== Arabidopsis thaliana UBA2A – UBP1-associated protein 2A [Q9LES2] ==

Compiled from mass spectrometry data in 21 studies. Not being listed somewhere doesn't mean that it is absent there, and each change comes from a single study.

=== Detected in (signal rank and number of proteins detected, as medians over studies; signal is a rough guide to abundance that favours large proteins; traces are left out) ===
- whole plant [#1900 of 4900 (3 studies, 1600 to 2900)]
- mature pollen [#1700 of 3700 (1 study)]
- root [#2800 of 7600 (3 studies, 2200 to 3000)]
- seedling [#2800 of 5400 (6 studies, 1900 to 3400)]
- shoot [#3000 of 5200 (2 studies, 2900 to 3000)]
- seed [#4200 of 7800 (1 study)]

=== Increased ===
- seeds of Arabidopsis thaliana accession Cvi-0 vs seeds of Arabidopsis thaliana accession Col-0 | Cvi-0 vs Col-0, imbibed seeds, polysomal fraction | 2.6× (n=3)
- whole seedlings of Arabidopsis thaliana Col-0 grown 3 days in the dark | 24 h white light vs 0 h (etiolated) | 2.1× (n=3)
- whole seedlings of Arabidopsis thaliana Col-0 grown 3 days in the dark | 48 h white light vs 0 h (etiolated) | 4.3× (n=3)
- whole seedlings of Arabidopsis thaliana Col-0 grown 3 days in the dark | 72 h white light vs 0 h (etiolated) | 5.3× (n=3)
- whole seedlings of Arabidopsis thaliana Col-0 grown 3 days in the dark | 96 h white light vs 0 h (etiolated) | 5.3× (n=3)

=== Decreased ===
- seeds of Arabidopsis thaliana accession Col-0 | imbibed (48 h) vs freshly harvested seeds, polysomal fraction | 4.6× (n=3)
- Arabidopsis thaliana Col-0 plants | nitrogen starvation vs control with nitrogen | 1.5× (n=4)
- Arabidopsis thaliana plants | carbon starvation vs control with carbon, in atg5 knockout | 2.9× (n=4)
- Arabidopsis thaliana plants | nitrogen starvation vs control with nitrogen, in atg5 knockout | 2× (n=4)
- Arabidopsis thaliana plants | carbon starvation vs control with carbon, in atg7 knockout | 2.6× (n=4); this study has 3 more such comparisons

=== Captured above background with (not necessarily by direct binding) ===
- oligo(dT) RNA interactome capture pull-downs from leaves of mature Arabidopsis thaliana Col-0 plants | UV crosslinked vs non-crosslinked oligo(dT) capture | quantified only in UV crosslinked (n=4)
- His-tag pull-downs from leaf lysate of Arabidopsis thaliana VPE0 (legumain-free) mutant plants | inactive proAtLEGbeta-C211A pull-down vs lysate alone | 2.9× (n=3)
- pull-downs with beads from nucleoplasmic protein extract of Arabidopsis thaliana | AtGRP7 RNA-bait pull-down vs empty beads | 6.7× (n=4)
- AtGRP7 RNA-bait pull-downs from nuclear protein extract of Arabidopsis thaliana seedlings vs empty-bead pull-downs from nuclear protein extract of Arabidopsis thaliana seedlings | AtGRP7 RNA bait pull-down vs empty beads | quantified only in AtGRP7 RNA bait (n=4)
- anti-GFP pull-downs from total extracts of 10-day-old Arabidopsis thaliana seedlings | ACINUS-VENUS-TurboID pull-down vs YFP-TurboID control pull-down | 2.8× (n=3)
- streptavidin pull-downs from 7-day-old Arabidopsis thaliana seedlings expressing TurboID-Venus-ROP6 vs streptavidin pull-downs from 7-day-old Arabidopsis thaliana seedlings expressing TurboID-YFP | TurboID-ROP6 pull-down vs TurboID-YFP alone, both mock-treated | quantified only in ROP6 mock (n=3)